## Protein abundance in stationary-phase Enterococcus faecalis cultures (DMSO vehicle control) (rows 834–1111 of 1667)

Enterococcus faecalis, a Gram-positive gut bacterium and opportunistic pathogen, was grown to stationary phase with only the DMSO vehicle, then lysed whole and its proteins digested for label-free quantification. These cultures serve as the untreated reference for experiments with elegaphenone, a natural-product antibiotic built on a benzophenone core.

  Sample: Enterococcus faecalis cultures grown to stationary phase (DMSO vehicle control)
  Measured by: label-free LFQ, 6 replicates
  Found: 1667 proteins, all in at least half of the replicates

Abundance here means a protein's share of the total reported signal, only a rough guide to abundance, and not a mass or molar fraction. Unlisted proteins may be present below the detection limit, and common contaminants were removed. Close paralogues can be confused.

rank,gene name,protein,amount (ppm)
834,EF_0601,"Transcriptional regulator, TetR family",71
835,sdhA-2,"L-serine dehydratase, iron-sulfur-dependent, alpha subunit",70
836,EF_0169,Lipase/acylhydrolase,70
837,EF_1190,DUF1836 domain-containing protein,70
838,EF_3121,"Protein phosphatase 2C, putative",70
839,fbp,"Fructose-1,6-bisphosphatase class 3",70
840,EF_0170,Methyltransferase small domain-containing protein,69
841,EF_3217,"Helicase, putative",69
842,EF_0129,"Transcriptional regulator, Cro/CI family",69
843,cspC,Cold shock protein CspC,69
844,EF_1525,"Transcriptional regulator, Fur family",69
845,EF_0658,Uncharacterized protein,69
846,hslV,ATP-dependent protease subunit HslV,69
847,EF_1195,YycH protein,69
848,EF_2697,5-bromo-4-chloroindolyl phosphate hydrolysis protein,69
849,EF_0700,Hemolysin,68
850,EF_1139,"Glutamine amidotransferase, class I",68
851,EF_2212,Nucleoid-associated protein,68
852,cca,CCA-adding enzyme,68
853,EF_1247,Core domain-containing protein,68
854,EF_2377,Amino acid permease family protein,68
855,EF_0041,PIN domain protein,68
856,EF_0740,Deoxynucleoside kinase,68
857,EF_0616,"Ornithine cyclodeaminase, putative",67
858,EF_0814,"Transcriptional regulator, GntR family",67
859,EF_0618,Transcription regulator TrmB N-terminal domain-containing protein,67
860,EF_0367,HAD family hydrolase,67
861,panC,Pantothenate synthetase,67
862,lexA,LexA repressor,67
863,EF_2169,"Membrane protein, putative",67
864,EF_1493,V-type ATP synthase subunit I,67
865,EF_0419,DUF4811 domain-containing protein,67
866,ssb-5,Single-stranded DNA-binding protein,67
867,EF_1226,"Oxidoreductase, putative",67
868,proB,Glutamate 5-kinase,66
869,EF_3039,PepSY domain-containing protein,66
870,yidC,Membrane protein insertase YidC,66
871,EF_2211,YxeA family protein,66
872,EF_2587,Inosine-uridine preferring nucleoside hydrolase,66
873,EF_0108,"C4-dicarboxylate transporter, putative",65
874,EF_0630,Glyoxalase family protein,65
875,EF_0875,Copper-translocating P-type ATPase,65
876,guaC,GMP reductase,65
877,dapA,4-hydroxy-tetrahydrodipicolinate synthase,65
878,EF_1707,"Glycosyl hydrolase, family 38",65
879,EF_0512,"DNA-damage-inducible protein J, putative",64
880,EF_2641,"Glycine betaine/L-proline ABC transporter, ATP-binding subunit",64
881,EF_3303,Oleate hydratase,64
882,xseA,Exodeoxyribonuclease 7 large subunit,64
883,dnaE,DNA-directed DNA polymerase,63
884,nrdR,Transcriptional repressor NrdR,63
885,EF_1273,Ribosomal protein L7A family,63
886,EF_2894,"General stress protein 13, putative",63
887,EF_0926,DNA-binding response regulator,63
888,EF_0082,Major facilitator family transporter,63
889,rsgA,Small ribosomal subunit biogenesis GTPase RsgA,63
890,EF_1400,Cadmium-translocating P-type ATPase,63
891,EF_1319,Type VII secretion system protein EssD-like domain-containing protein,63
892,EF_0629,"Oxidoreductase, aldo/keto reductase family",62
893,EF_1010,Sigma-54 interaction domain protein,61
894,EF_2864,DUF6287 domain-containing protein,61
895,EF_2492,"Glycosyl transferase, group 2 family protein",61
896,dltD,Protein DltD,61
897,EF_3091,YitT family protein,61
898,EF_0358,Glyoxalase family protein,61
899,EF_1154,"DNA replication protein DnaD, putative",60
900,copZ,Copper transport protein CopZ,60
901,EF_2552,Threonylcarbamoyl-AMP synthase,60
902,tdk,Thymidine kinase,60
903,EF_0680,Penicillin-binding protein 2A,60
904,EF_1704,Sensory box histidine kinase,60
905,EF_1286,Phage protein,59
906,EF_2214,Glyoxylase family protein,59
907,smpB,SsrA-binding protein,59
908,EF_2142,"Transcriptional regulator, Cro/CI family",58
909,EF_0447,"Menaquinone-specific isochorismate synthase, putative",58
910,whiA,Probable cell division protein WhiA,58
911,katA,Catalase,58
912,EF_1402,Cell division protein ZapA,58
913,EF_2713,Cell wall surface anchor family protein,58
914,EF_2452,"Methylase, putative",57
915,repC,Replication-associated protein RepC,57
916,EF_0021,"PTS system, mannose-specific IIC component",57
917,EF_0050,Veg family protein,57
918,EF_1608,Cardiolipin synthase,57
919,EF_2050,"ABC transporter, ATP-binding protein",57
920,EF_0697,Nucleoside triphosphate/diphosphate phosphatase,57
921,EF_2640,"Transcriptional regulator, GntR family",56
922,pyrDB,"Dihydroorotate dehydrogenase B (NAD(+)), catalytic subunit",56
923,EF_1949,DUF2200 domain-containing protein,56
924,EF_2170,"Glycosyl transferase, group 2 family protein",56
925,EF_2195,"Glycosyl transferase, group 2 family protein",55
926,dapF,Diaminopimelate epimerase,55
927,bkdB,"Branched-chain alpha-keto acid dehydrogenase, E1 component, beta subunit",55
928,lysA,Diaminopimelate decarboxylase,55
929,recR,Recombination protein RecR,54
930,ctsR,Transcriptional regulator CtsR,54
931,glpF,Glycerol uptake facilitator protein,54
932,EF_2475,Gcp-like domain-containing protein,54
933,EF_2179,YkoY family integral membrane protein,54
934,EF_2413,HD domain protein,54
935,EF_2972,Amidinotransferase family protein,54
936,vicK,Sensory box histidine kinase VicK,54
937,EF_2928,FolC family protein,54
938,EF_1091,von Willebrand factor type A domain protein,53
939,menD,2-succinyl-5-enolpyruvyl-6-hydroxy-3-cyclohexene-1-carboxylate synthase,53
940,cinA,Putative competence-damage inducible protein,53
941,pheA,Prephenate dehydratase,53
942,EF_2590,Beta-lactamase-related domain-containing protein,53
943,EF_2238,"Sugar-binding transcriptional regulator, LacI family",53
944,traC-2,TraC protein,53
945,EF_0683,YhaN AAA domain-containing protein,52
946,EF_1868,"ABC transporter, ATP-binding protein",52
947,EF_3271,Nucleoside 2-deoxyribosyltransferase,52
948,EF_0950,tRNA threonylcarbamoyladenosine biosynthesis protein TsaE,52
949,EF_2891,"Glycosyl transferase, group 1 family protein",51
950,dinG,3-5 exonuclease DinG,51
951,EF_0850,mRNA interferase,51
952,EF_3220,Uncharacterized protein,51
953,EF_0399,DUF969 domain-containing protein,51
954,EF_3035,Universal stress protein,50
955,EF_1606,"Glycosyl hydrolase, family 1",50
956,EF_2929,"Membrane protein, putative",50
957,EF_3067,"Hydrolase, haloacid dehalogenase-like family",50
958,EF_3131,YicC family protein,50
959,EF_2190,"Glycosyl transferase, group 2 family protein",50
960,rnhC,Ribonuclease HIII,49
961,EF_1789,SPFH domain/Band 7 family protein,49
962,EF_2307,Helicase C-terminal domain-containing protein,49
963,EF_1253,Peptide ABC transporter substrate-binding protein,49
964,EF_2700,MutT/nudix family protein,49
965,EF_0769,DUF7916 domain-containing protein,49
966,rsmI,Ribosomal RNA small subunit methyltransferase I,48
967,EF_1488,Uncharacterized protein,48
968,EF_0019,"PTS system, IIB component",48
969,EF_1556,NTP pyrophosphohydrolase MazG-like domain-containing protein,48
970,EF_0030,"Endoribonuclease L-PSP, putative",48
971,EF_3328,"Transcriptional regulator, GntR family",48
972,EF_0698,"Acetyltransferase, GNAT family",48
973,EF_0128,Uncharacterized protein,48
974,EF_1110,YkgG family protein,47
975,EF_2649,"Spermidine/putrescine ABC transporter, spermidine/putrescine-binding protein",47
976,EF_1583,"N-acetylmuramoyl-L-alanine amidase, family 4",47
977,EF_2910,Potassium uptake protein,47
978,EF_1039,"Hydrolase, haloacid dehalogenase-like family",47
979,holB,"DNA polymerase III, delta prime subunit",47
980,EF_1135,"Transporter, small conductance mechanosensitive ion channel MscS family protein",47
981,hrcA,Heat-inducible transcription repressor HrcA,47
982,EF_1565,Prephenate dehydrogenase,46
983,EF_1730,Putative Cys-tRNA(Pro)/Cys-tRNA(Cys) deacylase EbsC,46
984,EF_1934,Uncharacterized protein,46
985,aroK,Shikimate kinase,46
986,EF_0891,Aminotransferase,46
987,EF_3272,"Zinc-binding transcriptional regulator, Cro/CI family",45
988,miaA,tRNA dimethylallyltransferase,45
989,EF_2696,MutT/nudix family protein,45
990,EF_1051,Sensor histidine kinase,45
991,EF_0942,"ABC transporter, ATP-binding/permease protein",44
992,EF_0306,"Transcriptional regulator, Cro/CI family",44
993,EF_0298,Copper-translocating P-type ATPase,44
994,EF_2975,Oxo-acid lyase,44
995,EF_0373,Sensor histidine kinase,44
996,EF_2349,Uncharacterized protein,44
997,rex2,Redox-sensing transcriptional repressor Rex 2,44
998,EF_1026,"Putative pyruvate, phosphate dikinase regulatory protein 1",44
999,priA,Primosomal protein N,44
1000,EF_1305,Oxygen-independent coproporphyrinogen-III oxidase-like protein,44
1001,EF_1181,Nitroreductase family protein,43
1002,EF_2444,Acyl-CoA thioester hydrolase,43
1003,EF_0767,Putative gluconeogenesis factor,43
1004,EF_2782,"Galactose-1-phosphate uridylyltransferase, putative",43
1005,EF_1912,ROK family protein,43
1006,EF_1708,Glycoside hydrolase family 125 protein,43
1007,EF_0730,Thioredoxin domain-containing protein,43
1008,scrR-2,Sucrose operon repressor ScrR,42
1009,citE,"Citrate lyase, beta subunit",42
1010,rpoN,RNA polymerase sigma-54 factor,42
1011,EF_0281,DUF4809 family protein,42
1012,EF_3081,Pheromone binding protein,42
1013,EF_1682,DUF2140 family protein,42
1014,EF_2367,"N-acetylmuramoyl-L-alanine amidase, family 4",41
1015,phoP,Alkaline phosphatase synthesis transcriptional regulatory protein PhoP,41
1016,ruvA,Holliday junction branch migration complex subunit RuvA,41
1017,ispE,4-diphosphocytidyl-2-C-methyl-D-erythritol kinase,41
1018,EF_0245,Cytokinin riboside 5-monophosphate phosphoribohydrolase,41
1019,EF_1497,"V-type ATPase, subunit G",41
1020,EF_2672,CYTH domain-containing protein,41
1021,divIB,Cell division protein DivIB,41
1022,EF_0055,Adhesion lipoprotein,40
1023,dnaG,DNA primase,40
1024,EF_2982,Phosphoglycerate mutase family protein,40
1025,EF_0688,"ABC transporter, ATP-binding protein",40
1026,EF_3137,"PTS system, IIB component",40
1027,EF_1794,DUF2188 domain-containing protein,40
1028,EF_0513,Type II toxin-antitoxin system YafQ family toxin,40
1029,EF_0606,Dps family protein,40
1030,mvk,Mevalonate kinase,40
1031,rpe,Ribulose-phosphate 3-epimerase,40
1032,EF_2592,"ABC transporter, ATP-binding/permease protein",40
1033,EF_1362,Lipoprotein,40
1034,EF_2687,Transcriptional regulator,40
1035,add,Adenosine deaminase,39
1036,EF_3183,"Cell wall surface anchor family protein, putative",39
1037,ruvB,Holliday junction branch migration complex subunit RuvB,39
1038,sdhB-2,"L-serine dehydratase, iron-sulfur-dependent, beta subunit",39
1039,EF_1316,"Transcriptional regulator, Cro/CI family",39
1040,EF_2431,Chlorohydrolase family protein,39
1041,EF_2342,TFIIB-type zinc ribbon-containing protein,39
1042,EF_0274,Alpha/beta hydrolase fold-5 domain-containing protein,39
1043,EF_0294,Bacterial bifunctional deaminase-reductase C-terminal domain-containing protein,39
1044,EF_0016,DegV family protein,38
1045,EF_2164,"Membrane protein, putative",38
1046,mrnC,Mini-ribonuclease 3,38
1047,EF_1720,Uracil permease,38
1048,EF_0919,"Acetyltransferase, GNAT family",38
1049,EF_1119,"Amino acid ABC transporter, amino acid-binding protein",38
1050,EF_0655,"Nitroreductase family protein, putative",38
1051,galK,Galactokinase,38
1052,EF_0422,"Transcriptional regulator, IclR family",38
1053,EF_2453,UPF0298 protein EF_2453,38
1054,EF_2386,Uncharacterized protein,38
1055,radA,DNA repair protein RadA,38
1056,budA,Alpha-acetolactate decarboxylase,37
1057,acyP,Acylphosphatase,37
1058,EF_0708,Uncharacterized protein,37
1059,EF_1958,"Deoxyguanosinetriphosphate triphosphohydrolase, putative",37
1060,EF_2983,"Glutamyl-tRNA(Gln) amidotransferase, A subunit, putative",37
1061,EF_2205,Bacterial Pleckstrin homology domain-containing protein,37
1062,pgsA,CDP-diacylglycerol--glycerol-3-phosphate 3-phosphatidyltransferase,37
1063,nadD,Probable nicotinate-nucleotide adenylyltransferase,37
1064,folE,GTP cyclohydrolase 1,37
1065,sea1,Surface exclusion protein Sea1,37
1066,EF_1321,Permease domain protein,36
1067,EF_1975,Ribosomal RNA small subunit methyltransferase E,36
1068,nth,Endonuclease III,36
1069,sbcC,Exonuclease SbcC,36
1070,EF_2995,PucR family transcriptional regulator,36
1071,EF_1318,SMI1/KNR4 family protein,36
1072,EF_1277,"Transcriptional regulator, Cro/CI family",36
1073,EF_1066,Hexapeptide-repeat containing-acetyltransferase,36
1074,EF_1820,"Histidine kinase, putative",36
1075,EF_3242,"Abortive phage resistance protein, putative",36
1076,coaA,Pantothenate kinase,36
1077,EF_3059,"Transcriptional regulator, TetR family",35
1078,EF_2508,"Transcriptional regulator, Cro/CI family",35
1079,cpfC,Coproporphyrin III ferrochelatase,35
1080,scrR-1,Sucrose operon repressor ScrR,35
1081,EF_0864,"Glycine betaine/carnitine/choline ABC transporter, permease protein",35
1082,EF_0032,"Membrane protein, putative",35
1083,EF_1063,GAF domain-containing protein,35
1084,exoA,Exodeoxyribonuclease,35
1085,EF_0635,Amino acid permease family protein,35
1086,EF_2512,"Lipoprotein, putative",34
1087,EF_2391,NifU family protein,34
1088,tilS,tRNA(Ile)-lysidine synthase,34
1089,EF_0941,"ABC transporter, ATP-binding/permease protein",34
1090,EF_0794,rRNA methylase,34
1091,EF_2752,"ABC transporter, ATP-binding protein",34
1092,EF_0462,DUF1189 domain-containing protein,34
1093,EF_0892,"Amino acid ABC transporter, ATP-binding protein",34
1094,EF_1197,Metallo-beta-lactamase YycJ,33
1095,EF_1419,Uncharacterized protein,33
1096,EF_3018,Uncharacterized protein,33
1097,EF_0893,"Amino acid ABC transporter, amino acid-binding/permease protein",33
1098,rpsZ,Small ribosomal subunit protein uS14C,33
1099,EF_0251,"Transcriptional regulator, putative",33
1100,menE,2-succinylbenzoate--CoA ligase,33
1101,EF_2197,"Glycosyl transferase, group 2 family protein",33
1102,secE,Protein translocase subunit SecE,33
1103,EF_1017,"PTS system, IIB component",33
1104,EF_0927,Sensor histidine kinase,33
1105,recG,ATP-dependent DNA helicase RecG,32
1106,EF_3218,"Mutator MutT protein, putative",32
1107,EF_1409,ABC-2 type transporter transmembrane domain-containing protein,32
1108,EF_1864,DNA-binding response regulator,32
1109,mraZ,Transcriptional regulator MraZ,32
1110,recQ-2,ATP-dependent DNA helicase RecQ,32
1111,secG,Protein-export membrane protein SecG,32